Mus musculus Parp12 Protein mono-ADP-ribosyltransferase PARP12

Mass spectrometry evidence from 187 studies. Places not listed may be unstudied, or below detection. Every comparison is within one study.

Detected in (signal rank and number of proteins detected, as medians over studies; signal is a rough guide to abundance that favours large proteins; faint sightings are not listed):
late 1-cell embryo | #440 of 5200 (2 studies, 250 to 630)
MII oocytes | #640 of 5200 (2 studies, 380 to 900)
late 2-cell embryo | #760 of 5200 (2 studies, 500 to 1000)
ML-1 cells | #980 of 7000 (1 study)
N9 microglia | #1100 of 6300 (1 study)
fetal liver HSPCs | #1000 of 3800 (1 study)
cortical astrocytes | #1500 of 6500 (1 study)
quadriceps muscle | #1300 of 4000 (1 study)
1-cell embryo | #950 of 2000 (2 studies, 830 to 1100)
colon (Mus musculus with Citrobacter rodentium) | #1500 of 4700 (1 study)
2-cell embryo | #1000 of 1800 (2 studies, 720 to 1400)
spinal cord macrophages | #2200 of 8400 (1 study)
fibroblasts | #2100 of 6400 (2 studies, 520 to 3700)
podocytes | #2500 of 7400 (1 study)
muscle stem cells | #2400 of 6900 (1 study)
colon epithelial cells | #2500 of 7300 (2 studies, 2500 to 2600)
bone marrow-derived macrophages | #2400 of 6300 (5 studies, 2000 to 3500)
glomeruli | #3000 of 9700 (1 study)
adipose tissue | #2500 of 6500 (1 study)
kidney glomerulus | #2900 of 8800 (1 study)
colon epithelium (Mus musculus with Citrobacter rodentium) | #2500 of 6300 (1 study)
spermatocytes | #2600 of 7000 (1 study)
MEF cells | #2300 of 5100 (1 study)
ileum | #2600 of 6100 (1 study)
distal colon | #2600 of 6000 (1 study)
NSC-34 cells | #2700 of 6300 (1 study)
oocytes and preimplantation embryos | #1700 of 2600 (1 study)
jejunum | #3000 of 7600 (2 studies, 2700 to 3400)
spermatogonia | #3000 of 7300 (1 study)
immortalized macrophages | #2500 of 4900 (1 study)
hepatocytes | #2900 of 6600 (3 studies, 2000 to 3000)
MH22a cells | #2900 of 6300 (1 study)
nucleus pulposus | #2400 of 4300 (1 study)
cardiomyocytes | #2800 of 5800 (2 studies, 1800 to 3700)
colon | #3300 of 8200 (4 studies, 3000 to 4000)
intestine | #3300 of 8000 (1 study)
CD8+ T cells | #3200 of 7200 (4 studies, 1300 to 3600)
liver | #2900 of 5700 (48 studies, middle half 2700 to 3400)
proximal colon | #3000 of 5900 (1 study)
pancreas | #3300 of 7400 (2 studies, 2600 to 4000)
somites | #3400 of 7800 (1 study)
pericytes | #2800 of 5000 (1 study)
C2C12 cells | #3300 of 7200 (1 study)
testis | #3700 of 8900 (2 studies, 2900 to 4600)
cultured microglia | #3300 of 7000 (1 study)
preosteoclasts | #3000 of 5600 (1 study)
γδT17 cells | #3100 of 6100 (1 study)
gastric epithelial cells | #2700 of 4400 (1 study)
pancreatic islets | #3800 of 8400 (3 studies, 3100 to 3900)
E0771 cells | #3200 of 6000 (1 study)
intestinal epithelial cells | #3500 of 7300 (1 study)
right atrium | #3100 of 5500 (2 studies, 3000 to 3200)
skin fibroblasts | #3100 of 5400 (1 study)
left atrium | #3100 of 5300 (2 studies, 3000 to 3200)
glomerulus | #3700 of 7200 (2 studies, 3100 to 4300)
thoracic aorta | #3900 of 7900 (1 study)
heart left ventricle | #3200 of 5000 (1 study)
blood myeloid cells | #3500 of 6000 (1 study)
embryonic fibroblasts | #3700 of 6900 (7 studies, 3300 to 5100)
MutuDC cells | #3600 of 6400 (1 study)
microglia | #3800 of 7000 (5 studies, 2300 to 6300)
Paneth cells (Mus musculus with Salmonella enterica) | #3100 of 4600 (1 study)
round spermatids | #3800 of 7000 (1 study)
bone marrow | #4000 of 7600 (2 studies, 3800 to 4100)
visceral adipose tissue | #4200 of 8700 (1 study)
subcutaneous adipose tissue | #4300 of 8700 (1 study)
right ventricle | #3200 of 4900 (2 studies)
NIH-3T3 cells | #3800 of 6800 (1 study)
left ventricle | #3300 of 4900 (1 study)
brain | #4900 of 11000 (1 study)
epididymal white adipose tissue | #3900 of 6700 (2 studies, 3000 to 4800)
liver sinusoidal endothelial cells | #3800 of 6500 (1 study)
lung | #4200 of 7900 (7 studies, 3900 to 4600)
heart | #3800 of 6000 (5 studies, 1300 to 4700)
forebrain | #4200 of 7600 (1 study)
J774A.1 cells | #3800 of 5900 (1 study)
sciatic nerve | #4000 of 6700 (2 studies, 4000 to 4100)
small intestine | #3800 of 6000 (2 studies, 3100 to 4500)
stomach | #4300 of 7700 (3 studies, 3800 to 5000)
large intestine | #4300 of 7300 (1 study)
posterior presomitic mesoderm | #4400 of 7400 (1 study)
hepatoma cells | #4800 of 8600 (1 study)
kidney tubules | #4200 of 6600 (1 study)
tenocytes | #4100 of 6200 (1 study)
gonadal adipose tissue | #4200 of 6400 (1 study)
brown adipose tissue | #4700 of 7900 (1 study)
astrocytes | #4400 of 6800 (2 studies, 4200 to 4500)
subcutaneous white adipose tissue | #4200 of 6100 (3 studies, 4000 to 5100)
kidney | #4600 of 7400 (7 studies, 3500 to 5500)
mini-oocytes | #4200 of 6000 (1 study)
RAW264.7 cells | #4300 of 6200 (1 study)
IMG microglial cells | #4800 of 7700 (2 studies, 4400 to 5200)
thymus | #4900 of 8000 (1 study)
ovary | #4900 of 7900 (1 study)
embryonic stem cells | #4800 of 7300 (2 studies, 3900 to 5600)
BV-2 cells | #4700 of 7100 (2 studies, 3800 to 5600)
spleen | #5100 of 8200 (6 studies, 3600 to 5600)
anterior presomitic mesoderm | #4900 of 7500 (1 study)
B16-F10 cells | #4900 of 7400 (1 study)
Hepa 1-6 cells | #5100 of 7800 (1 study)
gonadal white adipocytes | #5100 of 7600 (1 study)

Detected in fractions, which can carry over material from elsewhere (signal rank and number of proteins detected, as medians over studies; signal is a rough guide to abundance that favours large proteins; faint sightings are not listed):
B16-F10 cells, protein aggregates | #200 of 1400 (1 study)
K7M2 cells, extracellular vesicles | #200 of 700 (1 study)

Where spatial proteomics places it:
nucleus | liver

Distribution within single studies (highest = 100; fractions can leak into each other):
liver 100, kidney 49, brain 33
late 1-cell embryo 100, MII oocytes 62, late 2-cell embryo 53, 4-cell embryo 33, down to blastocyst 5
cultured microglia 100, microglia 80, BV-2 cells 22
liver 100, kidney 56, brain 54
fractions of 4T1 cells: small extracellular vesicles 100, large extracellular vesicles 79, blebbisomes 34, motile vesicles 18, down to 2800 g pellet 7

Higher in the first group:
GATA-2 -77 enhancer mutant vs wild type [FACS-sorted blood progenitor cells from mice]: 1.7x (n=3)
Compound 27 Elovl1 inhibitor (5 days) vs vehicle [cytoplasmic fraction of bone marrow cells from INR leukemic mice co-cultured with bone marrow endothelial cells]: 1.6x (n=3)
Compound 27 Elovl1 inhibitor (7 days) vs vehicle [membrane fraction of bone marrow cells from INR leukemic mice co-cultured with bone marrow endothelial cells]: 2x (n=3)
Igf2 GGCT motif deletion vs wild type [C2C12 mouse myoblast cell lysates]: 1.6x
Dot1l knockout vs wild type [mouse CD8 T cells activated and expanded in culture for 8 days]: 1.6x (n=4)
SGC-0946 vs DMSO [mouse CD8 T cells activated and expanded in culture for 8 days]: 1.6x (n=4)
Usp30 knockout vs wild type, both restimulated with anti-CD3 for 4.5 h [in vitro activated cytotoxic T lymphocytes from mouse, maintained in IL-2]: 12x (n=4)
CYLD-deficient vs wild-type, day 3 of reprogramming [mouse embryonic fibroblasts and early iPSC colonies during reprogramming with Yamanaka factors]: 1.6x (n=3)
untreated culture for 12 h vs 0 h [cultured early preimplantation embryos of mice]: 5.2x (n=2)
24 h of epiblast-like cell induction vs untreated [mouse embryonic stem cells (E14TG2a) differentiated towards epiblast-like cells]: 2.1x (n=4)
72 h vs 0 h [mouse embryonic stem cell-derived gastruloids]: quantified only in 72 h (n=3)
96 h vs 0 h [mouse embryonic stem cell-derived gastruloids]: quantified only in 96 h (n=3)
LPS (24 h) vs untreated, in wild type cells [immortalized adult-derived mouse microglial (IMG) cells]: 2.2x (n=3)
LPS (24 h) vs untreated, in Kdm5b knockout cells [immortalized adult-derived mouse microglial (IMG) cells]: 1.9x (n=3)
LPS (6 h) vs untreated [immortalised bone marrow-derived macrophages (iBMDM) from mice, control sgRNA]: 1.6x (n=4)
LPS (12 h) vs untreated [immortalised bone marrow-derived macrophages (iBMDM) from mice, control sgRNA]: 2.2x (n=4)
Pam3CSK4 priming then transfected Kdo2-lipid A vs untreated [immortalized bone-marrow-derived macrophages from mice]: 2.3x (n=3)
Mycobacterium tuberculosis infection (MOI 5, 24 h) vs uninfected [J774.2 mouse macrophage cells]: 1.9x (n=3)
Foxn1 overexpression vs GFP control, both in normoxia [cultured mouse keratinocytes co-cultured with dermal fibroblasts]: 1.8x
Foxn1 overexpression vs GFP control, both in hypoxia [cultured mouse keratinocytes co-cultured with dermal fibroblasts]: 2.3x
sepsis-associated acute kidney injury vs sepsis without kidney injury, both 24 h after LPS [kidney of adult male C57BL/6 mice]: 1.7x (n=6)
ethanol vs untreated, in wild-type cells [mouse kidney medullary (KM) cells]: quantified only in WT EtOH (n=3)
late 1-cell embryo vs MII oocyte [mouse oocytes and preimplantation embryos]: 1.6x (n=3)
Slc6a6 (TauT) knockout vs wild type [Lin-negative leukemia stem cells sorted from spleens of leukemic mice]: 2x (n=5)
HPRT1 DsiRNA lipid nanoparticles vs no lipid nanoparticles, wild type [liver of mice]: 2.2x (n=3)
Neisseria OMVs (50 µg/mL, 24 h) vs PBS [mouse macrophages in culture]: 2.9x (n=3)
LPS (100 ng/ml, 24 h) vs untrained [macrophages differentiated in culture from mouse Hoxb8 progenitors with M-CSF]: 2x (n=4)
poly(I:C) (10 µg/ml, 24 h) vs untrained [macrophages differentiated in culture from mouse Hoxb8 progenitors with M-CSF]: 2.9x (n=4)
8F mini-oocytes (day 21) vs in vivo fully grown oocytes [oocyte-like cells (mini-oocytes) induced in culture from mouse embryonic stem cells vs fully grown oocytes collected from ovaries of mice]: 2.1x (n=3)
CpG vs mock [MutuDC dendritic cell line from mouse]: 1.5x (n=3)
IFN-γ and LPS (24 h) vs untreated [mouse RAW264.7 macrophage cell line]: 5.5x (n=3, technical repeats)
LPS vs untreated, in ROSA control knockout cells [RAW264.7-Dox-Cas9 mouse macrophage cells with Cas9 induced by doxycycline]: 2.6x (n=3)
round spermatids vs late diplotene spermatocytes [sorted male germ cells from mouse testis]: 2.6x (n=3)

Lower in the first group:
8-cell embryo vs 4-cell embryo [mouse oocytes and preimplantation embryos]: 2x (n=3)
Acly shRNA knockdown vs control [mouse C3H10T1/2 cells]: 2.2x (n=3)
CD3/CD28 activation for 48 h vs non-stimulated, empty vector [primary CD4+ T cells from mice transduced with an empty vector]: 2.2x (n=4)
CD3/CD28 stimulation for 48 h vs not stimulated, Foxk1 knockout [CD8+ T cells from wild-type mice]: 2x (n=4)
cycloheximide (9 h) vs untreated (9 h) [cultured early preimplantation embryos of mice]: 4.4x (n=2)
cycloheximide (12 h) vs untreated (12 h) [cultured early preimplantation embryos of mice]: 6.9x (n=2)
MG132 (9 h) vs untreated (9 h) [cultured early preimplantation embryos of mice]: 2.7x (n=2)
120 h vs 0 h [mouse embryonic stem cell-derived gastruloids]: quantified only in 0 h (n=3)
heterozygous Chchd10 mutant knock-in vs wild type [heart tissue of mice]: 1.6x (n=4)
late 2-cell embryo vs late 1-cell embryo [mouse oocytes and preimplantation embryos]: 1.9x (n=3)
Ube2h conditional knockout (Vav1-Cre) vs wild type [sorted blood reticulocytes of mice]: 1.5x (n=3)
early diplotene vs late pachytene spermatocytes [sorted male germ cells from mouse testis]: 2.1x (n=3)

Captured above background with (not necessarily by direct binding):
UV cross-linked vs non-cross-linked, R6/2 model [RNA-bound peptides from brain cells of 12-week-old wild-type and R6/2 Huntington's disease model mice]: 26x (n=5)
NLS-truncated SFPQ pull-down vs empty vector [co-immunoprecipitations from mouse N2A cells expressing HA-tagged human SFPQ variants or empty vector]: 3.4x (n=4)
B2 SINE 5' fragment RNA pull-down vs biotin-only pull-down [sciatic nerve axoplasm of mice, pulled down with biotinylated RNA]: 3.2x (n=3)
B2 SINE 3' fragment RNA pull-down vs biotin-only pull-down [sciatic nerve axoplasm of mice, pulled down with biotinylated RNA]: 2.7x (n=3)

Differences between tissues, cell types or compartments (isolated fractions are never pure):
MoVes vs small EVs [extracellular vesicles from mouse 4T1 breast cancer cells]: 4.8x lower (n=3)
MoVes vs large EVs [extracellular vesicles from mouse 4T1 breast cancer cells]: 5x lower (n=3)
kidney vs liver, ZT4 [Mus musculus nuclear extract]: 3.8x lower (n=3)
kidney vs liver, ZT7 [Mus musculus nuclear extract]: 5.9x lower (n=3)
liver vs brain [Mus musculus]: 3x higher (n=2)
liver vs brain [Mus musculus]: 1.8x higher (n=2)
lung vs liver, ZT7 [Mus musculus nuclear extract]: 3.5x lower (n=3)

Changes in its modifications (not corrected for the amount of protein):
S268 phosphorylation (Q8BZ20): compound 258 (2 h) vs vehicle (2 h) [muscle bundles of mice]: 5.3x higher (n=5)